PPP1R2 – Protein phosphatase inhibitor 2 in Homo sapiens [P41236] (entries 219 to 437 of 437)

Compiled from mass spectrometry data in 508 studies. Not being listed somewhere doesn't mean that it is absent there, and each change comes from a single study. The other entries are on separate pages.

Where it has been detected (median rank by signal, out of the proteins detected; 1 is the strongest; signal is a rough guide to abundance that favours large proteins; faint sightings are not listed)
  Calu-3 cells (Homo sapiens with Severe acute respiratory syndrome coronavirus 2) [rank 3300 of 7400 (3 studies, 2600 to 3700)]
  OVCAR-8 cells [rank 3000 of 6000 (1 study)]
  HT-29 cells [rank 3700 of 9100 (3 studies, 2900 to 5500)]
  KM12 cells [rank 2500 of 4300 (1 study)]
  ovarian clear cell carcinoma cells [rank 3000 of 6100 (1 study)]
  HepG2 cells [rank 3500 of 8200 (7 studies, 1700 to 4500)]
  A549 cells (Homo sapiens with Influenza A virus) [rank 3600 of 8800 (2 studies, 1900 to 5300)]
  HaCaT cells [rank 3600 of 8400 (3 studies, 3300 to 3600)]
  lung [rank 3700 of 8800 (3 studies, 3300 to 3800)]
  neural stem cells [rank 3600 of 8400 (2 studies, 2900 to 4200)]
  OV81.2 cells [rank 3300 of 7200 (1 study)]
  pancreatic duct-like organoids [rank 2800 of 5000 (2 studies, 2400 to 3100)]
  KM12SM cells [rank 3200 of 6700 (1 study)]
  MDA-MB-468 cells [rank 3700 of 8800 (2 studies, 3300 to 4100)]
  liver endothelial cells [rank 3700 of 8400 (1 study)]
  A549 cells (Homo sapiens with Simian adenovirus Y25 with Severe acute respiratory syndrome coronavirus 2) [rank 3200 of 6400 (1 study)]
  aortic endothelial cells [rank 3700 of 8600 (1 study)]
  Hs 578T cells [rank 3000 of 5600 (2 studies, 2800 to 3200)]
  glioma stem cells [rank 3700 of 8500 (2 studies)]
  differentiated neural progenitor cells [rank 3100 of 5900 (1 study)]
  BT-20 cells [rank 3600 of 8100 (1 study)]
  iPSC-derived cardiomyocytes [rank 4200 of 11000 (1 study)]
  pancreatic stellate cells [rank 2600 of 4200 (1 study)]
  esophagus [rank 3200 of 6000 (1 study)]
  OCI-AML2 cells [rank 2700 of 4400 (1 study)]
  HEK293 Flp-In cells [rank 3800 of 8400 (1 study)]
  transplanted colon organoids [rank 3400 of 6700 (1 study)]
  A549 cells [rank 3500 of 7500 (14 studies, middle half 3200 to 4400)]
  kidney organoids [rank 2400 of 3500 (1 study)]
  meibomian gland carcinoma cells [rank 2500 of 3800 (1 study)]
  endothelial colony forming cells [rank 3800 of 8300 (1 study)]
  Jurkat cells [rank 3300 of 6500 (10 studies, middle half 2600 to 3800)]
  pleura [rank 3100 of 5500 (1 study)]
  iPSC-derived neurons [rank 3700 of 8100 (3 studies, 2000 to 5000)]
  cervical squamous cell carcinoma cells [rank 3300 of 6300 (1 study)]
  dermal microvascular endothelial cells [rank 3400 of 6700 (2 studies, 2300 to 4500)]
  breast [rank 3200 of 5900 (1 study)]
  midbrain organoids [rank 3300 of 6300 (1 study)]
  THP-1 cells [rank 3300 of 6200 (5 studies, 3200 to 4000)]
  iPSC-derived macrophages [rank 3100 of 5300 (3 studies, 2400 to 5000)]
  stem cell-derived cardiomyocyte aggregates [rank 2700 of 4000 (1 study)]
  MCF10A cells [rank 3700 of 7300 (4 studies, 2400 to 4200)]
  lung microvascular endothelial cells [rank 2900 of 4600 (1 study)]
  SUM159PT cells [rank 3500 of 6800 (2 studies, 2700 to 4400)]
  pericytes (Homo sapiens with Severe acute respiratory syndrome coronavirus 2) [rank 3500 of 6500 (1 study)]
  HMC3 cells [rank 3900 of 8100 (2 studies, 3000 to 4800)]
  dermal fibroblasts [rank 3300 of 5700 (6 studies, 1600 to 3800)]
  MOLT-4 cells [rank 3100 of 5000 (1 study)]
  granulosa cells [rank 3300 of 5700 (1 study)]
  H441 cells [rank 3800 of 7700 (2 studies, 3200 to 4400)]
  U2OS cells [rank 3800 of 7600 (5 studies, 1700 to 4300)]
  blood outgrowth endothelial cells [rank 4000 of 8300 (1 study)]
  COR-L24 cells [rank 4100 of 8500 (1 study)]
  Calu-3 cells [rank 3800 of 7400 (2 studies, 3700 to 4000)]
  HFFF-TERT fibroblasts [rank 3700 of 6900 (2 studies, 3600 to 3800)]
  brain endothelial cells [rank 4100 of 8500 (1 study)]
  A673 cells [rank 3600 of 6300 (1 study)]
  kidney [rank 3000 of 4500 (1 study)]
  Huh7 cells (Homo sapiens with MERS coronavirus) [rank 3700 of 6900 (1 study)]
  brain [rank 3100 of 4700 (3 studies, 2600 to 3900)]
  TT cells [rank 4000 of 8100 (1 study)]
  kidney endothelial cells [rank 4200 of 8500 (1 study)]
  cardiac endothelial cells [rank 4100 of 8400 (1 study)]
  lung endothelial cells [rank 4200 of 8500 (1 study)]
  pericytes (Homo sapiens with Human immunodeficiency virus 1 with Severe acute respiratory syndrome coronavirus 2) [rank 3600 of 6500 (1 study)]
  pancreatic islets [rank 3400 of 5800 (2 studies, 3100 to 3800)]
  HFFF-TERT fibroblasts (Homo sapiens with Vaccinia virus) [rank 3800 of 6900 (2 studies, 3700 to 3900)]
  RKO cells [rank 3900 of 7300 (2 studies, 3100 to 4700)]
  tumor pericytes [rank 3400 of 5600 (1 study)]
  fibroblasts (Homo sapiens with Murine respirovirus) [rank 3900 of 7300 (1 study)]
  293T cells (Homo sapiens with Severe acute respiratory syndrome coronavirus 2) [rank 4000 of 7600 (1 study)]
  293T cells [rank 4000 of 7600 (1 study)]
  HCCLM3 cells [rank 3500 of 5800 (1 study)]
  iPSC-derived cardiomyocyte differentiation culture [rank 3000 of 4400 (1 study)]
  brain organoids (Homo sapiens with Oropouche virus) [rank 3300 of 5200 (1 study)]
  kidney tubular epithelial cells [rank 4400 of 9200 (1 study)]
  U-87 MG cells [rank 4100 of 7900 (2 studies, 3300 to 4900)]
  cancer-associated fibroblasts [rank 3800 of 6700 (2 studies, 3300 to 4300)]
  kidney cortex [rank 3700 of 6200 (1 study)]
  KCNR cells [rank 4400 of 8700 (1 study)]
  MV4-11 cells [rank 3800 of 6700 (3 studies, 2000 to 4200)]
  induced pluripotent stem cells [rank 4100 of 7800 (7 studies, 1600 to 4800)]
  liver metastasis [rank 3900 of 7000 (1 study)]
  AML cells [rank 3500 of 5700 (2 studies, 2600 to 4500)]
  CD4+ CAR-T cells [rank 3400 of 5100 (1 study)]
  myocardium [rank 3700 of 6000 (1 study)]
  exocrine pancreas [rank 3900 of 6700 (1 study)]
  HaCaT cells (Homo sapiens with Human alphaherpesvirus 1) [rank 3600 of 5800 (1 study)]
  EA.hy926 cells [rank 4200 of 7900 (2 studies, 3900 to 4500)]
  neural progenitor cells [rank 4100 of 7300 (3 studies, 1200 to 4200)]
  NCI-H2030 cells [rank 3800 of 6200 (1 study)]
  choroid plexus organoids [rank 3800 of 6300 (1 study)]
  mesangial cells [rank 4000 of 6800 (1 study)]
  Flp-In 293 cells [rank 4200 of 7700 (1 study)]
  KBM-7 cells [rank 4200 of 7500 (1 study)]
  MEG-01 cells [rank 4200 of 7300 (2 studies, 3200 to 5100)]
  KM12C cells [rank 4000 of 6800 (1 study)]
  hESC-derived organoids [rank 4200 of 7200 (1 study)]
  fibroblasts [rank 4300 of 7500 (2 studies, 4000 to 4600)]
  HFFF2 cells [rank 4000 of 6700 (1 study)]
  NCI-H660 cells [rank 4800 of 9500 (1 study)]
  colon cancer cells [rank 3900 of 6100 (1 study)]
  QBI-293 cells [rank 4200 of 7000 (1 study)]
  gingival fibroblasts (Homo sapiens with Human alphaherpesvirus 1) [rank 3600 of 5200 (1 study)]
  urothelial cells (Homo sapiens with BK polyomavirus) [rank 4400 of 7500 (1 study)]
  medulloblastoma [rank 4300 of 7200 (1 study)]
  pericytes [rank 4200 of 6500 (1 study)]
  HUVEC [rank 4900 of 8900 (2 studies, 4300 to 5500)]
  MelJuSo cells [rank 4300 of 6700 (1 study)]
  NB1 cells [rank 4800 of 8300 (2 studies, 4500 to 5000)]
  Huh7 cells (Homo sapiens with Severe acute respiratory syndrome coronavirus 2) [rank 4600 of 7600 (1 study)]
  retinal pigment epithelium [rank 4500 of 7100 (1 study)]
  MAST109 cells [rank 5000 of 8700 (1 study)]
  urothelial cells [rank 4600 of 7500 (1 study)]
  CD8+ CAR-T cells [rank 4300 of 6400 (1 study)]
  HFFF-TERT fibroblasts (Homo sapiens with human cytomegalovirus) [rank 4600 of 7300 (1 study)]
  iPSC-derived neural cells [rank 4900 of 8300 (1 study)]
  HFFF2 cells (Homo sapiens with Human betaherpesvirus 5) [rank 4500 of 6800 (1 study)]
  H460 cells [rank 4400 of 6500 (1 study)]
  T24 cells [rank 4800 of 7700 (2 studies, 3500 to 6100)]
  thoracic aorta [rank 4500 of 6800 (1 study)]
  proximal tubular epithelial cells [rank 4400 of 6400 (1 study)]
  Mast97 cells [rank 5200 of 8700 (1 study)]
  articular chondrocytes [rank 4700 of 7200 (1 study)]
  OECM-1 cells [rank 4600 of 6700 (1 study)]
  T-REx-293 cells [rank 5300 of 8900 (1 study)]
  HAP1 cells [rank 4900 of 7600 (3 studies, 1600 to 5800)]
  Ishikawa cells [rank 4700 of 6800 (1 study)]
  KYSE-270 cells [rank 5200 of 8300 (1 study)]
  OVCAR-3 cells [rank 5400 of 8700 (2 studies, 4900 to 5900)]
  renal proximal tubular epithelial cells [rank 5100 of 7500 (1 study)]
  renal proximal tubular epithelial cells (Homo sapiens with BK polyomavirus) [rank 5200 of 7500 (1 study)]
  D283 Med cells [rank 6400 of 9600 (1 study)]

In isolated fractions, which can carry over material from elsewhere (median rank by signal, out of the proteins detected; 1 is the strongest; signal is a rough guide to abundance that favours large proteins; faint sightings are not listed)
  SW480 cells, culture medium [rank 180 of 5100 (1 study)]
  stomach, ultrafiltrate below 10 kDa [rank 180 of 1700 (1 study)]
  hippocampus, lysis buffer extract [rank 450 of 4300 (1 study)]
  colorectal cancer cell lines, culture medium [rank 920 of 4100 (1 study)]
  hippocampus, RIPA buffer extract [rank 1000 of 4200 (1 study)]
  retina, lysis buffer extract [rank 1100 of 4400 (1 study)]
  IMR-90 cells, soluble fraction [rank 1600 of 7100 (1 study)]
  engineered vascular tissue, soluble extract [rank 1800 of 8100 (1 study)]

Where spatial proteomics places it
  cytosol [U2OS cells, NCI-H2009 cells, Flp-In 293 cells, HEK293 cells, iNeurons, CFBE41o- cells, A549 cells]

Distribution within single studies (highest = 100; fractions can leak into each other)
  haematopoietic and lymphoid cancer cell lines 100, stomach cancer cell lines 67, large intestine cancer cell lines 67, prostate cancer cell lines 65, down to biliary tract cancer cell lines 31
  HCC1937 cells 100, LCC2 cells 69, MCF7 cells 66, HCC70 cells 64, down to BT-549 cells 38
  HCC1937 cells 100, MDA-MB-468 cells 39, HCC1599 cells 38, BT-549 cells 37, down to HCC2157 cells 30
  SK-MEL-1 cells 100, G-361 cells 75, SK-MEL-3 cells 57, RPMI-7951 cells 53, down to A375 cells 47
  COR-L24 cells 100, TT cells 94, KYSE-270 cells 40, SU.86.86 cells 25
  colorectal cancer cell lines culture medium 100, cancer-associated fibroblasts culture medium 69, pancreatic cancer cell lines culture medium 68, lung cancer cell lines culture medium 52
  CaOV3 cells 100, SK-OV-3 cells 76, JHOC-5 cells 70, ES-2 cells 58, down to A2780 cells 30
  fractions of neural stem cells: whole 100, cytosol 73, nucleus 30
  fractions of MDA-MB-231 cells: large extracellular vesicles 100, small extracellular vesicles 28, blebbisomes 16

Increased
  human A375 melanoma cells | vemurafenib (24 h) vs untreated | 1.6-fold (n=3)
  chromatin fraction of human BLaER1 cells | 24 h after induction vs uninduced, both DMSO vehicle | 1.9-fold (n=3)
  surgically resected breast tissue from patients with triple-negative breast cancer | triple-negative breast tumor vs matched adjacent non-tumor tissue | 2.4-fold (n=9)
  human Calu-3 cells | SARS-CoV-2 infection (24 h) vs mock | 1.8-fold (n=3)
  human CHLA-10 Ewing sarcoma cells with doxycycline-inducible EWSR1-FLI1 shRNA | doxycycline-induced EWSR1-FLI1 knockdown vs untreated | 1.6-fold (n=3)
  cultured human cells (FamC set) | Torin plus CK2 inhibitor vs Torin alone | 1.5-fold (n=4)
  human neocortex-derived neuroepithelial stem cell cultures | 30 days of differentiation vs undifferentiated stem cells | 1.5-fold (n=3)
  human hiPSC-derived Ngn2-induced neurons vs human hiPSCs | Ngn2-induced neurons (18 days) vs hiPSCs | 2.9-fold (n=2)
  H9 human embryonic stem cells differentiating into induced neurons by NGN2 induction | day 1 vs day 0 of neuronal differentiation | 1.4-fold (n=2)
  H9 human embryonic stem cells differentiating into induced neurons by NGN2 induction | day 2 vs day 0 of neuronal differentiation | 1.5-fold (n=2)
  H9 human embryonic stem cells differentiating into induced neurons by NGN2 induction | day 4 vs day 0 of neuronal differentiation | 1.6-fold (n=2)
  H9 human embryonic stem cells differentiating into induced neurons by NGN2 induction | day 6 vs day 0 of neuronal differentiation | 1.4-fold (n=2); this study has 3 more such comparisons
  human iPSC-derived cells carrying doxycycline-inducible NGN2, cultured feeder-free | day 7 of neuronal induction vs undifferentiated iPSCs | 2.4-fold (n=3)
  human iPSC-derived cells carrying doxycycline-inducible NGN2, cultured feeder-free | day 14 of neuronal induction vs undifferentiated iPSCs | 1.7-fold (n=3)
  immortalized human KM155C25 skeletal muscle satellite cells | differentiation day 4 (96 h) vs proliferating myoblasts (day -1) | 1.4-fold (n=3)
  liver tissue from patients with hepatocellular carcinoma | hepatocellular carcinoma tumor vs adjacent non-tumor tissue | 2.2-fold (n=124)
  human MCF-7 breast cancer cells FACS-sorted from 3D spheroids | co-culture with neural progenitor cells vs spheroids alone | 1.4-fold (n=4)
  human MCF7 breast cancer cells | STARD7 shRNA knockdown vs control shRNA | 1.5-fold (n=3)
  human MCF7 breast cancer cells | long-term estrogen-deprived (LTED) vs parental, both serum-starved and unstimulated | 1.7-fold (n=3)
  human MCF7 breast cancer cells | long-term estrogen-deprived (LTED) cells in their own estrogen-free medium vs parental cells in normal medium | 1.5-fold (n=3)
  human MDA-MB-231 triple-negative breast cancer cells | radioresistant vs parental (radiosensitive) | 1.8-fold (n=3)
  pancreatic cells differentiated in vitro from human embryonic stem cell line HUES8 | day 59 duct-like organoids vs day 13 pancreatic progenitors | 1.4-fold (n=3)
  human PaTu-8988T pancreatic cancer cells | 5 uM brequinar (24 h) vs DMSO | 1.7-fold (n=3)
  human ReNcell neural stem cells differentiated into neurons | day 8 vs day 0 of neuronal induction, 2D culture | 1.7-fold (n=2)
  post-mortem middle temporal lobe grey matter from human donors | early-onset Alzheimer's disease vs age-matched cognitively unimpaired younger controls | 1.8-fold (n=11)

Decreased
  brain organoids derived from human induced pluripotent stem cells | prototypic OROV BeAn infection vs mock | 1.7-fold (n=3)
  human BT-549 breast cancer cells vs human MCF-10A breast epithelial cells | BT-549 triple-negative breast cancer cells vs non-tumorigenic MCF-10A cells | 1.6-fold (n=9)
  adipocytes differentiated in culture from stromal vascular fraction cells of human subcutaneous adipose tissue | rosiglitazone vs solvent control | 2.6-fold (n=7)
  human HEK293T cells | chronic heat stress 39 °C for 4 days vs 37 °C, wild type | 1.8-fold (n=3)
  human HEK293T cells | MG132 vs DMSO in cysteine-free medium | 1.6-fold (n=4)
  day-12 induced neurons derived from human H9 embryonic stem cells | ATG12 knockout vs wild type | 1.6-fold (n=3)
  human induced pluripotent stem cells 201B7 vs human dermal fibroblasts HDF1388 in culture | iPSC 201B7 vs parental dermal fibroblasts | 1.9-fold (n=3)
  infrarenal abdominal aorta tissue from human adults | aneurysm tissue without thrombus vs control aorta | 2.2-fold (n=5)
  human iPSC-derived (KOLF2.1J) neurons differentiated for 21 days | HSV-1 (MOI 1, 5 days) vs mock infection | 2.2-fold (n=3)
  human Ff-I01 iPSCs differentiated into hepatocyte-like cells in 2D culture | day 7 of differentiation vs day 0 iPSCs | 2.2-fold (n=3)
  human Ff-I01 iPSCs differentiated into hepatocyte-like cells in 2D culture | day 9 of differentiation vs day 0 iPSCs | 2.7-fold (n=3)
  human Ff-I01 iPSCs differentiated into hepatocyte-like cells in 2D culture | day 11 of differentiation vs day 0 iPSCs | 3-fold (n=3)
  human Ff-I01 iPSCs differentiated into hepatocyte-like cells in 2D culture | day 13 of differentiation vs day 0 iPSCs | 2.9-fold (n=3); this study has 2 more such comparisons
  human K562 chronic myeloid leukemia cells and their imatinib-resistant derivative ImR | imatinib-resistant ImR vs parental K562, both drug-free | 1.4-fold (n=4)
  human LNCaP prostate cancer cells vs human RWPE-1 benign prostate epithelial cells | LNCaP prostate cancer cells vs benign RWPE-1 cells, both in MEM | 2-fold (n=3)
  human MOLM-14 acute myeloid leukemia cells | 100 nM crenolanib vs DMSO control | 1.4-fold (n=3)
  full-thickness skin biopsies from leg wounds of healthy older adults | 2 days after wounding vs 1 day after wounding | 1.7-fold (n=14)
  full-thickness skin biopsies from leg wounds of healthy older adults | 7 days after wounding vs 1 day after wounding | 1.7-fold (n=14)
  human U937 promonocytic cells | DON plus prostratin vs untreated | 1.3-fold (n=3)

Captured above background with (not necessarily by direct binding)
  immunoprecipitates from human HCT116 cells | GSK3B pull-down vs mouse IgG, both DMSO 30 min | quantified only in GSK3B DMSO (n=4)
  Strep-Tactin pull-downs from human HEK293 Flp-In T-REx cells stably expressing Strep-HA tagged bait proteins | PP1alpha pull-down vs GFP alone | 22000-fold (n=3)
  streptavidin pull-downs of biotinylated proteins from human HEK293 DPP9 knockout Flp-In T-REx cells | HA-miniTurboID-DPP9 pull-down vs DPP9 knockout cells without bait | quantified only in mTB-DPP9 bait (n=3)
  streptavidin pull-downs of biotin-phenol-labeled proteins from human UW228 medulloblastoma cells expressing FRS2 fusions | FRS2-APEX2 pull-down vs FRS2-mNeonGreen no-APEX control, in serum-free medium | quantified only in APEX2 serum-free (n=3)

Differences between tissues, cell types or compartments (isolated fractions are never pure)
  Homo sapiens culture medium | CAF secretome vs colorectal cancer cell secretome | 1.8-fold lower (n=9)
  Homo sapiens CD4+ T cells | membrane/organelle fraction vs cytosol, resting cells | 3-fold lower (n=3)
  Homo sapiens | CD8+ T cells vs B cells | 2.3-fold higher (n=4)
  cortical brain tissue of healthy adult humans | isolated cerebral vessels vs bulk cortical tissue | 4.4-fold lower (n=4)
  Homo sapiens HEK293F cells | nuclear fraction vs cytoplasmic fraction | 2.6-fold lower (n=4)
  Homo sapiens | HepG2 cells vs PH5CH hepatocytes | 2.4-fold lower (n=3)
  Homo sapiens | KURAMOCHI vs CAOV3 cells | 2.1-fold lower (n=6)
  Homo sapiens | monocytes vs CD8+ T cells | 3.3-fold lower (n=4)
  human neural stem cells | nucleus vs whole cell input | 3-fold lower (n=4)
  human neural stem cells | nucleus vs cytosol | 2.4-fold lower (n=4)

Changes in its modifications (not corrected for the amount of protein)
  S121 and/or S122 phosphorylation (P41236): differentiated human SGBS adipocytes at day 12 vs human SGBS preadipocytes | differentiated adipocytes (solvent) vs preadipocytes | 34-fold lower (n=4)
  S122 phosphorylation (P41236): human A549 cells | HBSS starvation (1 h) vs fed DMEM | 1.9-fold higher (n=6)
  S20 phosphorylation (P41236): human D425 medulloblastoma cells | Prostetin (250 nM, 1 h) vs DMSO, both stimulated with bFGF | 1.6-fold lower (n=3)
  S20 phosphorylation (P41236): human ML-1 cells | 10% serum (10 min) vs untreated | 97-fold higher (n=4)
  S20 phosphorylation (P41236): human SU-DHL-4 cells | additional 10% serum (10 min) vs untreated | 6-fold higher (n=4)
  S20 phosphorylation (P41236): human SW-480 colorectal adenocarcinoma cells | LB-100 (4 µM, 12 h) vs untreated | 3.4-fold higher (n=4)
  S87 phosphorylation (P41236): human MCF-7 breast cancer cells | FGF4 (1 h) vs untreated | 4.5-fold lower (n=3)
  S87 phosphorylation (P41236): differentiated human SGBS adipocytes at day 12 | 2 µM rosiglitazone vs solvent control | 1.6-fold lower (n=4)
  T19 phosphorylation (P41236): differentiated human SGBS adipocytes at day 12 vs human SGBS preadipocytes | differentiated adipocytes (solvent) vs preadipocytes | 2.2-fold higher (n=4)
  T89 phosphorylation (P41236): differentiated human SGBS adipocytes at day 12 | 2 µM rosiglitazone vs solvent control | 1.6-fold lower (n=4)